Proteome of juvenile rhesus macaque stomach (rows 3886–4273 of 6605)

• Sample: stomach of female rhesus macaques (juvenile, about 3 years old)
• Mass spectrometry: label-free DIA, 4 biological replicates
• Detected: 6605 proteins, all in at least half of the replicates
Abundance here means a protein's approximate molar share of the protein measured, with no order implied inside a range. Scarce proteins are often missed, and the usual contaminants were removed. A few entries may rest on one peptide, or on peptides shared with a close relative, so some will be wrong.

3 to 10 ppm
• A0A0H4LDV5 (Immunglobulin light chain variable region)
• A0A0H4LFJ0 (Immunglobulin light chain variable region)
• A0A0H4LJN0 (Immunglobulin light chain variable region)
• A0A0H4LVB5 (Immunglobulin light chain variable region)
• A0A1D5Q0B6
• A0A1D5Q105
• A0A1D5Q4C8
• A0A1D5Q4P4
• A0A1D5Q539
• A0A1D5Q612
• A0A1D5Q6B5
• A0A1D5Q6N4
• A0A1D5Q7F3
• A0A1D5Q7S9
• A0A1D5Q808
• A0A1D5Q911
• A0A1D5Q9N3
• A0A1D5Q9Q0
• A0A1D5QA16
• A0A1D5QA49
• A0A1D5QAG0
• A0A1D5QBM6
• A0A1D5QC93
• A0A1D5QD90
• A0A1D5QE57
• A0A1D5QF24
• A0A1D5QFG2
• A0A1D5QFZ0
• A0A1D5QJX6
• A0A1D5QKY0
• A0A1D5QMX1
• A0A1D5QN10
• A0A1D5QNH0
• A0A1D5QPV5
• A0A1D5QQ96
• A0A1D5QQI5
• A0A1D5QSZ8
• A0A1D5QTZ4
• A0A1D5QUA2
• A0A1D5QUE9
• A0A1D5QUP1
• A0A1D5QV07
• A0A1D5QY08
• A0A1D5QZV7
• A0A1D5QZW2
• A0A1D5R1J4
• A0A1D5R1J8
• A0A1D5R3J7
• A0A1D5R4B0
• A0A1D5R525
• A0A1D5R6R6
• A0A1D5R846
• A0A1D5R9R3
• A0A1D5RG25
• A0A1D5RGN6
• A0A1D5RGV1
• A0A1D5RIB2
• A0A1D5RK01
• A5HBA4 (Tryptase)
• ABCB8 (Mitochondrial potassium channel ATP-binding subunit)
• ABI3 (ABI gene family member 3)
• ADCY6 (Adenylate cyclase type 6)
• ADO (2-aminoethanethiol dioxygenase)
• ADPRH (ADP-ribosylhydrolase ARH1)
• ADSSL1 (Adenylosuccinate synthetase isozyme 1)
• AFG1L (AFG1-like ATPase)
• AIFM2 (Ferroptosis suppressor protein 1)
• APBB1IP (Amyloid beta A4 precursor protein-binding family B member 1-interacting protein)
• APPL2 (DCC-interacting protein 13-beta)
• ARFGAP1 (ADP-ribosylation factor GTPase-activating protein 1)
• ARFGAP3 (ADP-ribosylation factor GTPase-activating protein 3)
• ARHGAP27 (Rho GTPase-activating protein 27)
• ARHGEF6 (Rho guanine nucleotide exchange factor 6)
• ARHGEF7 (Rho guanine nucleotide exchange factor 7)
• ARMC6 (Armadillo repeat-containing protein 6)
• ARMC8 (Armadillo repeat-containing protein 8)
• ARMT1 (Sugar phosphate phosphatase)
• ASCC2 (Activating signal cointegrator 1 complex subunit 2)
• ASPSCR1 (Tether containing UBX domain for GLUT4)
• ASRGL1 (Isoaspartyl peptidase/L-asparaginase)
• ATG5 (Autophagy protein 5)
• ATG9A (Autophagy-related protein 9)
• ATP11C (Phospholipid-transporting ATPase)
• ATP6AP1 (ATPase H+ transporting accessory protein 1)
• ATP8A1 (Phospholipid-transporting ATPase)
• BCAS3 (BCAS3 microtubule associated cell migration factor)
• BCL2L1 (Bcl-2-like protein 1)
• BCL2L14 (BCL2 like 14)
• BCL7C (BAF chromatin remodeling complex subunit BCL7C)
• BLOC1S2 (Biosis of lysosomal organelles complex 1 subunit 2)
• BRIX1 (Ribosome biogenesis protein BRX1 homolog)
• BTLA (B- and T-lymphocyte attenuator)
• C11H12orf57 (Protein C10)
• C14H11orf98 (Integrator complex subunit 5)
• C18orf8 (Regulator of MON1-CCZ1 complex)
• C5 (Complement C5)
• CALU (Calumenin)
• CAPS (Calcyphosin)
• CARNMT1 (Carnosine N-methyltransferase)
• CBFB (Core-binding factor subunit beta)
• CD163 (Scavenger receptor cysteine-rich type 1 protein M130)
• CD163L1 (CD163 molecule like 1)
• CD93 (Complement component C1q receptor)
• CDCP1 (CUB domain containing protein 1)
• CENPV (Centromere protein V)
• CERT1 (Ceramide transfer protein)
• CFAP20 (Cilia and flagella associated protein 20)
• CHCHD1 (Coiled-coil-helix-coiled-coil-helix domain containing 1)
• CHERP (Calcium homeostasis endoplasmic reticulum protein)
• CHSY1 (Hexosyltransferase)
• CLIP2 (CAP-Gly domain containing linker protein 2)
• CLMN (Calmin)
• CLPB (Mitochondrial disaggregase)
• CNOT11 (CCR4-NOT transcription complex subunit 11)
• COA4 (Coiled-coil-helix-coiled-coil-helix domain-containing protein 8)
• COPS7A (COP9 signalosome complex subunit 7a)
• CORO2A (Coronin)
• CRABP1 (Cellular retinoic acid binding protein 1)
• CREB1 (cAMP responsive element binding protein 1)
• CSNK1G1 (non-specific serine/threonine protein kinase)
• CUX1 (Protein CASP)
• CYB5R4 (Cytochrome b5 reductase 4)
• DAB2 (DAB adaptor protein 2)
• DHX32 (Putative pre-mRNA-splicing factor ATP-dependent RNA helicase DHX32)
• DIP2A (Disco interacting A)
• DIP2B (Disco interacting B)
• DNAJB2 (DnaJ heat shock protein family (Hsp40) member B2)
• DNAJB6 (DnaJ heat shock protein family (Hsp40) member B6)
• DOCK1 (Dedicator of cytokinesis 1)
• DOCK11 (Dedicator of cytokinesis 11)
• DOCK9 (Dedicator of cytokinesis 9)
• ECM1 (Extracellular matrix protein 1)
• EEF1AKMT1 (EEF1A lysine methyltransferase 1)
• EFNB1 (Ephrin-B1)
• EFR3A (Protein EFR3 homolog A)
• EGK_00174 (DnaJ homolog subfamily C member 11)
• EGK_01630 (Transport and Golgi organization protein 1 homolog)
• EGK_02462 (Endoplasmic reticulum-Golgi intermediate compartment protein)
• EGK_03208 (Ethanolamine kinase)
• EGK_04221 (Phospholipase B-like)
• EGK_04303 (CAP-Gly domain-containing protein)
• EGK_05476 (Lipid droplet-regulating VLDL assembly factor AUP1)
• EGK_06286 (Protein FAM180B)
• EGK_07479 (Structural maintenance of chromosomes protein)
• EGK_07760 (Frataxin, mitochondrial)
• EGK_07995 (Esterase OVCA2)
• EGK_08824 (Phosphoinositide phospholipase C)
• EGK_08895 (Protein kinase C alpha type)
• EGK_09052 (Cytosolic endo-beta-N-acetylglucosaminidase)
• EGK_09527 (Serine/threonine-protein phosphatase 4 regulatory subunit 1)
• EGK_10300 (Plasmalemma vesicle protein 1)
• EGK_10361 (GATA-type domain-containing protein)
• EGK_10893 (Reticulocalbin-3)
• EGK_11058 (NADP-retinol dehydrogenase)
• EGK_12841 (Casein kinase II subunit alpha)
• EGK_12984 (Conserved oligomeric Golgi complex subunit 4)
• EGK_14184 (Zinc finger CCCH-type antiviral protein 1)
• EGK_15144 (Small integral membrane protein 8)
• EGK_15318 (mitogen-activated protein kinase kinase kinase)
• EGK_17956 (Eosinophil cationic protein)
• EGK_19539 (Acyl-CoA-binding domain-containing protein 5)
• EGK_19777 (ATP-dependent RNA helicase SUPV3L1, mitochondrial)
• EGK_20100 (Shootin-1)
• EGK_20776 (Myelin proteolipid protein)
• EGK_20902 (Cohesin subunit SA)
• EGK_21334 (CF120 protein)
• EGK_21338 (Ig-like domain-containing protein)
• EGK_21496 (Ig-like domain-containing protein)
• ELF1 (E74 like ETS transcription factor 1)
• ELP1 (Elongator complex protein 1)
• EMC8 (ER membrane protein complex subunit 8)
• ENOPH1 (Enolase-phosphatase E1)
• ERGIC2 (Endoplasmic reticulum-Golgi intermediate compartment protein)
• EVL (Ena/VASP-like protein)
• EXOC7 (Exocyst complex component 7)
• EXOG (Nuclease EXOG, mitochondrial)
• F6Q1W7
• F6QTW0
• F6RD69
• F6S5A2
• F6T9P0
• F6TNZ1
• F6UFR3
• F6VAQ6
• F6WHG3
• F6WK94
• F6XPG7
• F6Y5F5
• F6YRM1
• F6Z2X9
• F6Z9D7
• F6ZE75
• F7A308 (Immunoglobulin V-set domain-containing protein)
• F7BXC4
• F7CDY6
• F7DIK0
• F7DZP0
• F7FKQ9
• F7GGT6
• F7GKC7
• F7GTA6
• F7GXP6
• F7GZF7
• F7H436
• F7HHU3
• FAM114A2 (Protein FAM114A2)
• FCHO2 (F-BAR domain only protein 2)
• FDFT1 (Squalene synthase)
• FGD4 (FYVE, RhoGEF and PH domain containing 4)
• FIBP (FGF1 intracellular binding protein)
• FKBP10 (peptidylprolyl isomerase)
• FTO (Alpha-ketoglutarate-dependent dioxygenase FTO)
• FTSJ1 (Putative tRNA (cytidine(32)/guanosine(34)-2'-O)-methyltransferase)
• FYCO1 (FYVE and coiled-coil domain-containing protein 1)
• G7MSK1
• GABARAPL2 (Gamma-aminobutyric acid receptor-associated protein-like 2)
• GBA3 (Cytosolic beta-glucosidase)
• GCHFR (GTP cyclohydrolase 1 feedback regulatory protein)
• GDPD3 (Lysophospholipase D GDPD3)
• GGACT (Gamma-glutamylaminecyclotransferase)
• GHITM (Growth hormone-inducible transmembrane protein)
• GIGYF2 (GRB10 interacting GYF protein 2)
• GNL2 (Nucleolar GTP-binding protein 2)
• GNPDA2 (Glucosamine-6-phosphate isomerase)
• GRAP2 (Adapter protein GRID)
• HARS2 (histidine--tRNA ligase)
• HAUS5 (HAUS augmin like complex subunit 5)
• HGFAC (Hepatocyte growth factor activator serine protease)
• HSBP1 (Heat shock factor-binding protein 1)
• HSDL1 (Inactive hydroxysteroid dehydrogenase-like protein 1)
• HSPA14 (Heat shock 70 kDa protein 14)
• HSPA4L (Heat shock 70 kDa protein 4L)
• HTATSF1 (17S U2 SnRNP complex component HTATSF1)
• IFI16 (Interferon gamma inducible protein 16)
• IL16 (Pro-interleukin-16)
• INPP5A (inositol-polyphosphate 5-phosphatase)
• INTS10 (Integrator complex subunit 10)
• ISG15 (Ubiquitin-like protein ISG15)
• ITGAE (Nuclear cap-binding protein subunit 3)
• ITPK1 (Inositol-tetrakisphosphate 1-kinase)
• KANK1 (KN motif and ankyrin repeat domains 1)
• KIAA1274 (Paladin)
• KIAA2013 (KIAA2013)
• KIF2A (Kinesin-like protein)
• KLC2 (Kinesin light chain)
• KLHDC4 (Kelch domain-containing protein 4 isoform 1)
• L2HGDH (L-2-hydroxyglutarate dehydrogenase, mitochondrial)
• LACTB (Serine beta-lactamase-like protein LACTB, mitochondrial)
• LAD1 (Ladinin-1)
• LARP4B (La ribonucleoprotein 4B)
• LOC100428304 (AIG1-type G domain-containing protein)
• LOC694538 (Guanylate binding protein 3)
• LOC713027 (Alpha-amylase)
• LOC717842 (Protein misato homolog 1)
• LOC718510 (Phospholipase A2 group IVC)
• LPCAT4 (Lysophosphatidylcholine acyltransferase 4)
• LRG1 (Leucine rich alpha-2-glycoprotein 1)
• LRRC1 (Leucine-rich repeat-containing protein 1)
• LRRC20 (Leucine rich repeat containing 20)
• Mamu-A (MHC class I antigen)
• MAP2K6 (mitogen-activated protein kinase kinase)
• MAPT (Microtubule-associated protein)
• MARCHF5 (E3 ubiquitin-protein ligase MARCHF5)
• MATN2 (Matrilin-2)
• MB (Myoglobin)
• MCMBP (Mini-chromosome maintenance complex-binding protein)
• MED8 (Elongation of very long chain fatty acids protein 1)
• METAP1 (Methionine aminopeptidase)
• MFAP1 (Microfibril associated protein 1)
• MICAL1 ([F-actin]-monooxygenase MICAL1)
• MICAL2 (F-actin monooxygenase)
• MRPL53 (Large ribosomal subunit protein mL53)
• MRPL54 (Large ribosomal subunit protein mL54)
• MRPS15 (Small ribosomal subunit protein uS15m)
• MRPS9 (Small ribosomal subunit protein uS9m)
• MRRF (Ribosome-recycling factor, mitochondrial)
• MTFR1L (Mitochondrial fission regulator)
• MVK (Mevalonate kinase)
• MX1 (Interferon-induced GTP-binding protein Mx1)
• MYO1G (Myosin-Ig)
• MYO5A (Unconventional myosin-Va)
• NAGPA (N-acetylglucosamine-1-phosphodiester alpha-N-acetylglucosaminidase)
• NBEAL1 (Neurobeachin like 1)
• NCDN (Neurochondrin)
• NDE1 (NudE neurodevelopment protein 1)
• NDUFAF7 (Protein arginine methyltransferase NDUFAF7)
• NEDD4 (E3 ubiquitin-protein ligase)
• NEGR1 (Neuronal growth regulator 1)
• NFIX (Nuclear factor 1)
• NFKB1 (Nuclear factor NF-kappa-B p105 subunit)
• NIPBL (Nipped-B protein)
• NTPCR (Cancer-related nucleoside-triphosphatase)
• NUDT16L1 (Tudor-interacting repair regulator protein)
• NUDT9 (ADP-ribose pyrophosphatase, mitochondrial)
• NXN (Nucleoredoxin)
• OGFOD3 (2-oxoglutarate and iron-dependent oxygenase domain-containing protein 3)
• PALM (Paralemmin-1)
• PALM3 (Paralemmin 3)
• PARN (Poly(A)-specific ribonuclease PARN)
• PFDN4 (Prefoldin subunit 4)
• PGGHG (Protein-glucosylgalactosylhydroxylysine glucosidase)
• PHLDB1 (Pleckstrin homology-like domain family B member 1)
• PIK3C2G (Phosphatidylinositol-4-phosphate 3-kinase catalytic subunit type 2 gamma)
• PLCG1 (1-phosphatidylinositol 4,5-bisphosphate phosphodiesterase gamma)
• PLVAP (Plasmalemma vesicle associated protein)
• PLXDC2 (Plexin domain containing 2)
• POLR2G (DNA-directed RNA polymerase subunit)
• PPM1L (Protein phosphatase 1L)
• PPOX (Protoporphyrinogen oxidase)
• PPP4R2 (Serine/threonine-protein phosphatase 4 regulatory subunit 2)
• PPP6R3 (Protein phosphatase 6 regulatory subunit 3)
• PRKAB1 (5'-AMP-activated protein kinase subunit beta-1)
• PRKCB (Protein kinase C)
• PRPF31 (U4/U6 small nuclear ribonucleoprotein Prp31)
• PTPN12 (Tyrosine-protein phosphatase non-receptor type 12)
• QKI (KH domain-containing RNA-binding protein QKI)
• QSOX2 (Sulfhydryl oxidase)
• RAB32 (Ras-related protein Rab)
• RAD50 (DNA repair protein RAD50)
• RCOR1 (REST corepressor 1)
• RETREG3 (Reticulophagy regulator family member 3)
• RFC2 (Replication factor C subunit 2)
• RNF123 (E3 ubiquitin-protein ligase RNF123)
• RNF181 (E3 ubiquitin-protein ligase RNF181)
• RUSF1 (RUS family member 1)
• S100A9 (Protein S100)
• SCYL3 (Protein-associating with the carboxyl-terminal domain of ezrin)
• SDCBP (Syndecan binding protein)
• SDF4 (45 kDa calcium-binding protein)
• SERPINB5 (Serpin B5)
• SHOC2 (Leucine-rich repeat protein SHOC-2)
• SKIC3 (Superkiller complex protein 3)
• SLC11A1 (protein-serine/threonine phosphatase)
• SLC16A1 (Monocarboxylate transporter 1)
• SLC16A3 (Solute carrier family 16 member 3)
• SLC26A2 (Sulfate transporter)
• SLC35B1 (Solute carrier family 35 member B1)
• SLC35F6 (Solute carrier family 35 member F6)
• SLC9A3R2 (Na(+)/H(+) exchange regulatory cofactor NHE-RF2 isoform a)
• SMARCA5 (SWI/SNF related, matrix associated, actin dependent regulator of chromatin, subfamily a, member 5)
• SNX4 (Sorting nexin-4)
• SPINT2 (Kunitz-type protease inhibitor 2)
• SPTBN2 (Spectrin beta chain)
• SQSTM1 (Sequestosome-1)
• STAG1 (Cohesin subunit SA)
• STAM (Signal transducing adapter molecule 1)
• STARD5 (StAR related lipid transfer domain containing 5)
• STK38 (non-specific serine/threonine protein kinase)
• STK38L (non-specific serine/threonine protein kinase)
• STXBP2 (Syntaxin binding protein 2)
• SURF1 (SURF1-like protein)
• SYNRG (Synergin gamma)
• TAP2 (Antigen peptide transporter 2)
• TCOF1 (Treacle ribosome biosis factor 1)
• THOC6 (THO complex subunit 6)
• TIMM21 (Mitochondrial import inner membrane translocase subunit Tim21)
• TMEM106B (Transmembrane protein 106B)
• TMEM245 (Transmembrane protein 245)
• TMEM65 (Transmembrane protein 65)
• TMOD2 (Tropomodulin 2)
• TMUB1 (Transmembrane and ubiquitin-like domain-containing protein 1)
• TNFAIP2 (Tumor necrosis factor alpha-induced protein 2)
• TNS2 (Tensin-2)
• TP73 (Tumor protein p73)
• TPMT (Thiopurine S-methyltransferase)
• TRABD (TraB domain containing)
• TRAPPC11 (Trafficking protein particle complex subunit 11)
• TRIOBP (TRIO and F-actin binding protein)
• TSC1 (TSC complex subunit 1)
• TSSC4 (U5 small nuclear ribonucleoprotein TSSC4)
• TXNDC9 (Thioredoxin domain-containing protein 9)
• UBA7 (Ubiquitin-like modifier-activating enzyme 7)
• UBE2O ((E3-independent) E2 ubiquitin-conjugating enzyme)
• UBL5 (Ubiquitin-like protein 5)
• UBXN4 (UBX domain-containing protein 4)
• UFSP2 (Ufm1-specific protease 2)
• USP12 (ubiquitinyl hydrolase 1)
• USP8 (Ubiquitin carboxyl-terminal hydrolase 8)
• VAMP7 (Vesicle-associated membrane protein 7)
• VNN1 (Pantetheinase)
• VPS39 (VPS39 subunit of HOPS complex)
• WARS2 (Tryptophan--tRNA ligase, mitochondrial)
• WASH1 (WAS protein family homolog 1)
• WDR11 (WD repeat-containing protein 11)
• XPO4 (Exportin-4)
• ZC3H11A (Zinc finger CCCH domain-containing protein 11A)
• ZC3H7B (Zinc finger CCCH-type containing 7B)
• ZNF800 (Zinc finger protein 800)